SNT1 (Probable DNA-binding protein SNT1) in Saccharomyces cerevisiae

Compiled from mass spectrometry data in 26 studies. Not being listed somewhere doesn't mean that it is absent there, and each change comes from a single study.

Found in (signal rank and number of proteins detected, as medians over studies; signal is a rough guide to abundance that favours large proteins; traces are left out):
cultured cells: rank 2100 of 3800 (19 studies, middle half 1800 to 2400)

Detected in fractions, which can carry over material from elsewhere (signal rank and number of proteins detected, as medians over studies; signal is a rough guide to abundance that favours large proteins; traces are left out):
cultured cells, chromatin: rank 1300 of 4600 (1 study)

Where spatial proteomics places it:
nucleus: yeast cells

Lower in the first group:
chromatin fraction of alpha-factor G1-arrested Saccharomyces cerevisiae cells; Zeocin vs untreated, in wild-type cells: 1.6x (n=3)
W303 Saccharomyces cerevisiae cells synchronized in G1 with alpha factor and released; nocodazole mitotic arrest (90 min) vs early S-phase (30 min) after release from G1: 1.3x (n=3)
Saccharomyces cerevisiae W303-derived yeast cells; atg13 deletion vs wild type, both under nitrogen starvation: 1.6x (n=3)
Saccharomyces cerevisiae W303-derived yeast cells; atg13 pho81 double deletion vs wild type, both under nitrogen starvation: quantified only in WT N-starved (n=3)

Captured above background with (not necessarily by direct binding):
TAP pull-downs from Saccharomyces cerevisiae BY4741 cells grown in YPD; Prp43-TAP pull-down vs untagged control pull-down: quantified only in Prp43-TAP (n=4)
streptavidin pull-downs from biotin-labelled Saccharomyces cerevisiae cells treated with rapamycin (200 ng/ml, 30 min); TurboID-V5-Rts3 vs TurboID-V5-Envy: 2.4x (n=3)

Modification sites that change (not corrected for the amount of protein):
S211 phosphorylation (P25357): Saccharomyces cerevisiae wild-type cells grown in synthetic dextrose complete medium; nitrogen starvation vs exponential growth, wild type: 1.6x lower (n=6)
S271 phosphorylation (P25357): Saccharomyces cerevisiae BY4741 cells; starvation vs exponential growth: 53x higher (n=2)
S318 phosphorylation (P25357): Saccharomyces cerevisiae BY4741 cells; starvation vs exponential growth: 5.1x higher (n=2)
S416 phosphorylation (P25357): W303 Saccharomyces cerevisiae cells synchronized in G1 with alpha factor and released; nocodazole mitotic arrest (90 min) vs early S-phase (30 min) after release from G1: 1.4x lower (n=3)
S416 phosphorylation (P25357): Saccharomyces cerevisiae cells grown in SD medium; 8 days of starvation vs exponential growth, both untreated: quantified only in day 8 untreated (n=3)
S446 phosphorylation (P25357): Saccharomyces cerevisiae wild-type cells grown in synthetic dextrose complete medium; nitrogen starvation vs exponential growth, wild type: 1.5x lower (n=6)
S871 phosphorylation (P25357): Saccharomyces cerevisiae wild-type cells grown in synthetic dextrose complete medium; nitrogen starvation vs exponential growth, wild type: 1.9x lower (n=6)
S92 phosphorylation (P25357): Saccharomyces cerevisiae cells grown in SD medium; PKA inhibitor vs untreated, in exponential growth: 5x higher (n=3)
S92 phosphorylation (P25357): Saccharomyces cerevisiae cells grown in SD medium; 8 days of starvation vs exponential growth, both untreated: 4.1x higher (n=3)
S96 phosphorylation (P25357): Saccharomyces cerevisiae cells grown in SD medium; PKA inhibitor vs untreated, in exponential growth: 5x higher (n=3)
S96 phosphorylation (P25357): Saccharomyces cerevisiae cells grown in SD medium; 8 days of starvation vs exponential growth, both untreated: 3.6x higher (n=3)
T123 phosphorylation (P25357): Saccharomyces cerevisiae wild-type cells grown in synthetic dextrose complete medium; nitrogen starvation vs exponential growth, wild type: 4.2x higher (n=6)
T297 phosphorylation (P25357): Saccharomyces cerevisiae wild-type cells grown in synthetic dextrose complete medium; nitrogen starvation vs exponential growth, wild type: 1.5x lower (n=6)
T357 phosphorylation (P25357): Saccharomyces cerevisiae cells grown in synthetic dextrose complete medium; rim15 deletion vs wild type, both treated with rapamycin for 1 h: 2.7x lower (n=3)
T796 phosphorylation (P25357): Saccharomyces cerevisiae cells grown in SD medium; PKA inhibitor vs untreated, in exponential growth: 4x lower (n=3)
T796 phosphorylation (P25357): Saccharomyces cerevisiae BY4741 cells; starvation vs exponential growth: 1.8x lower (n=2)